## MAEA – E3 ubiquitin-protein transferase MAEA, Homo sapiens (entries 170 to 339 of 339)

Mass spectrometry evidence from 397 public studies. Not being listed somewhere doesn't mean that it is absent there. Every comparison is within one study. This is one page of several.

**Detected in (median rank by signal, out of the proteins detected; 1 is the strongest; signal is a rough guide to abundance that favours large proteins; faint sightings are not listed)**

* SKM-1 cells | no. 3800 of 6000 (1 study)
* OCI-AML3 cells | no. 3800 of 6000 (1 study)
* embryonic stem cells | no. 4400 of 8100 (4 studies, 4100 to 5100)
* SK-MEL-2 cells | no. 3900 of 6600 (1 study)
* 1321N1 cells | no. 5100 of 11000 (1 study)
* lung endothelial cells | no. 4500 of 8500 (1 study)
* NB4 cells | no. 3800 of 6000 (1 study)
* Calu-3 cells (Homo sapiens with Severe acute respiratory syndrome coronavirus 2) | no. 4200 of 7500 (2 studies, 4000 to 4400)
* MOLT-4 cells | no. 3600 of 5600 (2 studies, 3400 to 3900)
* luminal progenitor cells | no. 3700 of 5800 (1 study)
* LS174T cells | no. 3800 of 6000 (1 study)
* brain | no. 3900 of 6300 (1 study)
* U-87 MG cells | no. 4400 of 7900 (2 studies, 4000 to 4800)
* Ewing sarcoma cells | no. 4200 of 7300 (1 study)
* LS1034 cells | no. 4400 of 7900 (1 study)
* VCaP cells | no. 4100 of 7100 (1 study)
* SaOS-2 cells | no. 4100 of 7000 (1 study)
* OCI-AML2 cells | no. 3800 of 6100 (1 study)
* QBI-293 cells | no. 4100 of 7000 (1 study)
* cardiac endothelial cells | no. 4500 of 8400 (1 study)
* prostate cancer cells | no. 4900 of 9600 (1 study)
* vertebra | no. 3700 of 5700 (1 study)
* ML-2 cells | no. 3800 of 5800 (1 study)
* TEX cells | no. 4100 of 6800 (1 study)
* HL-60 cells | no. 3800 of 5700 (3 studies, 1100 to 4000)
* Calu-3 cells | no. 4300 of 7400 (2 studies, 4100 to 4400)
* SU.86.86 cells | no. 4400 of 7900 (1 study)
* CD8+ CAR-T cells | no. 4000 of 6400 (1 study)
* MCF10A cells | no. 4300 of 7400 (3 studies, 3600 to 5000)
* lung | no. 4900 of 9800 (2 studies, 4300 to 5600)
* HPAC cells | no. 3900 of 6100 (1 study)
* SIG-M5 cells | no. 3800 of 5800 (1 study)
* MCF-7 cells | no. 4300 of 7400 (11 studies, middle half 3800 to 4400)
* HEL92.1.7 cells | no. 3800 of 5800 (1 study)
* hepatic stellate cells | no. 4000 of 6400 (1 study)
* HFFF-TERT fibroblasts (Homo sapiens with human cytomegalovirus) | no. 4300 of 7300 (1 study)
* DLD-1 cells | no. 4800 of 8900 (3 studies, 4600 to 5100)
* OCI-AML5 cells | no. 3900 of 5900 (1 study)
* A549 cells | no. 4300 of 7200 (11 studies, middle half 4200 to 4800)
* LPS141 cells | no. 4100 of 6600 (1 study)
* U-937 cells | no. 4100 of 6400 (3 studies, 3600 to 4800)
* HAP1 cells | no. 4300 of 7200 (8 studies, middle half 3900 to 4500)
* iPSC-derived neurons | no. 4400 of 7500 (4 studies, 3200 to 4700)
* A2780 cells | no. 4400 of 7600 (2 studies, 4100 to 4700)
* KM12SM cells | no. 4200 of 6700 (1 study)
* Ramos cells | no. 4200 of 6700 (2 studies, 4100 to 4200)
* medulloblastoma | no. 4600 of 8200 (1 study)
* osteoblasts | no. 4300 of 7100 (1 study)
* KYSE-270 cells | no. 4600 of 8300 (1 study)
* liver | no. 4200 of 6700 (2 studies, 3600 to 4800)
* 1BR3-hTERT cells | no. 4400 of 7400 (1 study)
* A549 cells (Homo sapiens with Influenza A virus) | no. 4800 of 8800 (2 studies, 4300 to 5300)
* KM12C cells | no. 4200 of 6800 (1 study)
* VL-17A cells | no. 4000 of 6100 (1 study)
* K029A cells | no. 4200 of 6600 (1 study)
* medulloblastoma tumor | no. 4700 of 8300 (1 study)
* A549-hACE2 cells (Homo sapiens with Severe acute respiratory syndrome coronavirus 2) | no. 4200 of 6700 (1 study)
* GAMG cells | no. 4400 of 7400 (1 study)
* A375R cells | no. 3900 of 5600 (1 study)
* BE(2)-C cells | no. 4500 of 7400 (1 study)
* A549-hACE2 cells | no. 4300 of 6700 (1 study)
* 22Rv1 cells | no. 4300 of 6700 (3 studies, 3600 to 4900)
* monocyte-derived macrophages | no. 4000 of 5700 (1 study)
* HFFF-TERT fibroblasts (Homo sapiens with Human betaherpesvirus 5) | no. 4400 of 7000 (2 studies, 4000 to 4900)
* HMC3 cells | no. 4800 of 8200 (1 study)
* HFFF2 cells | no. 4300 of 6700 (1 study)
* iPSC-derived myoblasts | no. 4000 of 5700 (1 study)
* cultured breast cell line | no. 4400 of 6900 (1 study)
* A673 cells | no. 4100 of 5900 (2 studies, 3800 to 4400)
* dermal fibroblasts | no. 4100 of 5900 (3 studies, 1500 to 5200)
* iPSC-derived cardiomyocytes | no. 5600 of 11000 (1 study)
* iPSC-derived neuronal cells | no. 4700 of 7600 (1 study)
* LP-1 cells | no. 4800 of 8100 (1 study)
* placenta barrier model | no. 4500 of 7000 (1 study)
* kidney | no. 4300 of 6400 (1 study)
* OPM-2 cells | no. 4900 of 8100 (1 study)
* colorectal tumor | no. 5400 of 10000 (1 study)
* pancreatic tumor | no. 4900 of 8200 (2 studies, 3700 to 6100)
* ovarian clear cell carcinoma cells | no. 4200 of 6100 (1 study)
* dermal microvascular endothelial cells | no. 4400 of 6500 (1 study)
* NCI-H2030 cells | no. 4300 of 6200 (1 study)
* cardiac organoids | no. 4500 of 6600 (1 study)
* A549 cells (Homo sapiens with Simian adenovirus Y25 with Severe acute respiratory syndrome coronavirus 2) | no. 4400 of 6400 (1 study)
* white matter | no. 4600 of 6900 (1 study)
* mesangial cells | no. 4600 of 6800 (1 study)
* DAOY cells | no. 4700 of 7000 (1 study)
* umbilical vein endothelial cells | no. 4600 of 6700 (1 study)
* JJN-3 cells | no. 5200 of 8400 (1 study)
* WM239A cells | no. 4800 of 7200 (1 study)
* mobilized peripheral blood CD34+ cells | no. 5200 of 8300 (1 study)
* MCF7 and T47D cells | no. 4900 of 7400 (1 study)
* D283 Med cells | no. 5600 of 9600 (1 study)
* iPSC-derived dopaminergic neurons | no. 5400 of 8800 (1 study)
* head and neck squamous cell carcinoma tumor | no. 5500 of 9200 (1 study)
* cholangiocytes | no. 5000 of 7500 (1 study)
* A-498 cells | no. 5000 of 7400 (1 study)
* ovarian tumor | no. 5200 of 8100 (2 studies, 5100 to 5400)
* metastatic pancreatic ductal adenocarcinoma tumor | no. 4900 of 7000 (1 study)
* microglia | no. 5000 of 7200 (1 study)
* EBC-1 cells | no. 4900 of 7100 (1 study)
* COR-L24 cells | no. 5500 of 8500 (1 study)
* SW1463 cells | no. 5700 of 8600 (1 study)
* endothelial colony forming cells | no. 5700 of 8300 (1 study)
* NCI-H929 cells | no. 5700 of 8500 (1 study)

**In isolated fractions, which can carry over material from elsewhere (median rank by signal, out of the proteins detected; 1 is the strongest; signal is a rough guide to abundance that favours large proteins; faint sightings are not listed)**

* H1299 cells, nuclear inclusions | no. 930 of 3300 (1 study)

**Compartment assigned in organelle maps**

* cytosol | U2OS cells, HEK293 cells

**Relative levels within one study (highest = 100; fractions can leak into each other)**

* MOLM-13 cells 100, KG-1 cells 79, EOL-1 cells 76, RS4;11 cells 74, down to Kasumi-1 cells 38
* SK-MEL-3 cells 100, SK-MEL-1 cells 58, SH-4 cells 54, G-361 cells 52, down to A375 cells 48
* HCT116 cells 100, HEK293T cells 93, U2OS cells 64, RPE1 cells 56
* HLF cells 100, HepG2 cells 57, HLE cells 54, PLC/PRF/5 cells 54, down to SNU-387 cells 23
* HLF cells 100, HepG2 cells 58, HLE cells 55, PLC/PRF/5 cells 54, down to SNU-387 cells 23
* fractions of neural stem cells: cytosol 100, whole 73, nucleus 28

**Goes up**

* EBV infection (2 days) vs uninfected [primary B cells isolated from human peripheral blood and cultured]: 1.3× (n=3)
* EBV infection (4 days) vs uninfected [primary B cells isolated from human peripheral blood and cultured]: 1.4× (n=3)
* EBV infection (7 days) vs uninfected [primary B cells isolated from human peripheral blood and cultured]: 1.4× (n=3)
* EBV infection (14 days) vs uninfected [primary B cells isolated from human peripheral blood and cultured]: 1.3× (n=3)
* 3D culture vs 2D culture [human C3A hepatocellular carcinoma cells]: 1.6× (n=3)
* colon tumour vs non-tumour mucosa [extracellular vesicles isolated from the interstitium of human colon tissue]: 1.7× (n=10)
* gefitinib-resistant HCC827/GR vs parental HCC827 [human HCC827 lung adenocarcinoma cells]: 1.7× (n=3)
* MG132 (from 2 h after infection) vs no MG132, in vaccinia virus infection at 12 h [human HFFF-TERT fibroblasts]: 1.3× (n=3)
* 8 uM Bortezomib (4 h) vs untreated, senescent cells [human IMR90 lung fibroblasts]: 1.6× (n=4)
* day 1 vs day 0 of neuronal differentiation [H9 human embryonic stem cells differentiating into induced neurons by NGN2 induction]: 1.3× (n=2)
* day 2 vs day 0 of neuronal differentiation [H9 human embryonic stem cells differentiating into induced neurons by NGN2 induction]: 1.4× (n=2)
* wild-type CXCR4 overexpression vs control [human MDA-MB-231 breast cancer cells]: 2.7× (n=3)
* 5 uM brequinar (7 days) vs DMSO [human PaTu-8902 pancreatic cancer cells]: 1.6× (n=3)

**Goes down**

* cortical organoids (IDMA medium) vs undifferentiated iPSCs [10-week cortical organoids differentiated from human induced pluripotent stem cells vs human induced pluripotent stem cells (UCLiOO017-A-1 line)]: 1.7× (n=3)
* cortical organoids (BrainPhys medium) vs undifferentiated iPSCs [10-week cortical organoids differentiated from human induced pluripotent stem cells vs human induced pluripotent stem cells (UCLiOO017-A-1 line)]: 2.6× (n=3)
* Torin2 (24 h) vs DMSO [human HMC3 microglial cells]: 1.9× (n=3)
* induced hepatocytes vs iPSCs, both control [induced hepatocytes differentiated from human iPSCs in culture vs human induced pluripotent stem cells]: 2.2× (n=5)
* day 60 vs day 5 of maturation, cTnC D65A mutant [human iPSC-derived cardiomyocytes]: 5.8× (n=3)
* day 7 of neuronal differentiation vs undifferentiated iPSCs [human KOLF2.1J iPSCs differentiated into neurons in culture]: 2× (n=5)
* day 10 of neuronal differentiation vs undifferentiated iPSCs [human KOLF2.1J iPSCs differentiated into neurons in culture]: 2.5× (n=5)
* day 14 of neuronal differentiation vs undifferentiated iPSCs [human KOLF2.1J iPSCs differentiated into neurons in culture]: 2.8× (n=5)
* day 21 of neuronal differentiation vs undifferentiated iPSCs [human KOLF2.1J iPSCs differentiated into neurons in culture]: 3.5× (n=5)
* day 28 of neuronal differentiation vs undifferentiated iPSCs [human KOLF2.1J iPSCs differentiated into neurons in culture]: 3.2× (n=5)
* day 5 vs day 0 of doxycycline-induced NGN3 differentiation [human NGN3-inducible iPSC-derived neurons (NGN3m line) differentiated in culture]: 1.6× (n=3)
* day 4 of differentiation vs day 0 iPSCs [human Ff-I01 iPSCs differentiated into hepatocyte-like cells in 2D culture]: 1.4× (n=2)
* day 7 of differentiation vs day 0 iPSCs [human Ff-I01 iPSCs differentiated into hepatocyte-like cells in 2D culture]: 1.6× (n=3)
* day 9 of differentiation vs day 0 iPSCs [human Ff-I01 iPSCs differentiated into hepatocyte-like cells in 2D culture]: 1.4× (n=3)
* day 11 of differentiation vs day 0 iPSCs [human Ff-I01 iPSCs differentiated into hepatocyte-like cells in 2D culture]: 1.4× (n=3); this study has 3 more such comparisons
* chronic BRAF-inhibitor resistant vs parental, both DMSO-treated [human K029A melanoma cells]: 1.9× (n=3)
* palbociclib (7 days) vs DMSO, in serum-containing medium [human MDA-MB-231 breast cancer cells]: 1.6× (n=2)
* palbociclib (7 days) vs DMSO, serum-free medium for the last 24 h [human MDA-MB-231 breast cancer cells]: 1.5× (n=3)
* day 3 vs day 0 of neuronal induction, 2D culture [human ReNcell neural stem cells differentiated into neurons]: 1.4× (n=2)
* day 8 vs day 0 of neuronal induction, 2D culture [human ReNcell neural stem cells differentiated into neurons]: 1.6× (n=2)
* day 18 vs day 0 of neuronal induction, 2D culture [human ReNcell neural stem cells differentiated into neurons]: 1.5× (n=2)

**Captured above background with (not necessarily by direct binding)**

* FLAG-SPSB1 pull-down vs empty vector pull-down [anti-FLAG pull-downs from human 293FT cells]: quantified only in SPSB1 bait (n=4)
* IL-12alpha co-IP vs empty vector, both UV-irradiated [co-immunoprecipitates from transfected human cells]: 26× (n=3)
* IL-23alpha co-IP vs empty vector, both UV-irradiated [co-immunoprecipitates from transfected human cells]: 2.1× (n=3)
* Sid bait pull-down vs resin without bait, untreated cells [Sid-bait resin pull-downs from human cultured cells]: quantified only in untreated, Sid (n=3)
* RPN11-tag pull-down vs untagged wild-type control, both crosslinked [streptavidin pull-downs from human HCT116 cells]: 3.5× (n=2)
* 3xFLAG-UBE2H WT pull-down vs mock [anti-FLAG pull-downs from human HEK293 cells]: 170× (n=3)
* CPOX-HA pull-down vs mock [anti-HA pull-downs from human HEK293 cells]: quantified only in CPOX-HA (n=4)
* TwinStrep-AMPK alpha1 pull-down vs vector control pull-down [Strep affinity pull-downs from human HEK293T cells]: 4.9× (n=3)
* BirA*-LSD1 pull-down vs BirA*-NLS [streptavidin pull-downs from human HEK293T cells transiently expressing BirA* fusion proteins]: quantified only in LSD1 bait (n=3)
* ubiquitin pull-down vs empty beads [Strep-Tactin pull-downs from human HEK293T cell lysate]: 190× (n=3)
* LCA5 pull-down vs RAF1 control pull-down, in TTC30B knockout cells [Strep/FLAG-tag pull-downs from human HEK293T cells]: 31× (n=4)
* LCA5 pull-down vs RAF1 control pull-down, in TTC30A/B double knockout cells [Strep/FLAG-tag pull-downs from human HEK293T cells]: 58× (n=4)
* HA-PRRC2B long pull-down vs HA-mCherry control [anti-HA pull-downs from human HEK293T cells transiently expressing HA-tagged proteins]: quantified only in PRRC2B long (n=4)
* VPS72 antibody IP vs GFP antibody IP [native mononucleosome chromatin immunoprecipitates from human HEK293T cells]: quantified only in VPS72 IP (n=2)
* V5-CT45 pull-down vs V5 alone [anti-V5 pull-downs from human OVCAR5 ovarian cancer cells]: quantified only in OVCAR5 V5-CT45 (n=3)
* TurboID-TRIM52 pull-down vs TurboID-EGFP pull-down, both with epoxomicin [streptavidin pull-downs of biotinylated proteins from human RKO cells expressing TurboID-TRIM52 vs streptavidin pull-downs of biotinylated proteins from human RKO cells expressing TurboID-EGFP]: 3.8× (n=3)
* CDK11 pull-down vs rabbit IgG, DMSO-treated cells [pull-downs from nuclear and chromatin lysates of human THP-1 cells]: quantified only in CDK11 DMSO (n=3)
* CDK11 pull-down vs rabbit IgG, OTS964-treated cells [pull-downs from nuclear and chromatin lysates of human THP-1 cells]: quantified only in CDK11 OTS964 (n=3)

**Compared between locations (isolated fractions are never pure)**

* isolated cerebral vessels vs bulk cortical tissue [cortical brain tissue of healthy adult humans]: 3× higher (n=4)
* nuclear vs cytoplasmic fraction, mock-infected [Homo sapiens foreskin fibroblasts]: 4.7× higher (n=3)
* nucleus vs whole cell input [human neural stem cells]: 2.6× lower (n=4)
* nucleus vs cytosol [human neural stem cells]: 3.4× lower (n=4)

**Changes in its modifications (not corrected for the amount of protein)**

* K38 acetylation (Q7L5Y9): MS-275 (3 µM, 6 h) vs untreated [human HAP1 cells]: 1.3× lower (n=3)
* K38 acetylation (Q7L5Y9): KANSL2 knockout vs wild type [human JJN3 multiple myeloma cells]: 1.4× higher (n=4)